RHTO_01920 Sulfide:quinone oxidoreductase, mitochondrial in Rhodotorula toruloides

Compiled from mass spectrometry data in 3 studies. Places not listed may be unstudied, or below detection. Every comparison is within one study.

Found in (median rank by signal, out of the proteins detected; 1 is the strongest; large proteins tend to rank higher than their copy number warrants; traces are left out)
- cultured cells: #670 of 2800 (3 studies, 190 to 920)

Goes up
- adapted strain with 20 mmol/L H2O2 (171 h) vs parental strain without H2O2 (168 h), both in late stationary phase — Rhodotorula toruloides cells grown on xylose in batch bioreactors — 1.6-fold (n=3)

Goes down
- xylose vs glucose as sole carbon source — Rhodotorula toruloides CBS 14 cells grown in batch bioreactor cultures under nitrogen limitation — 1.6-fold (n=3)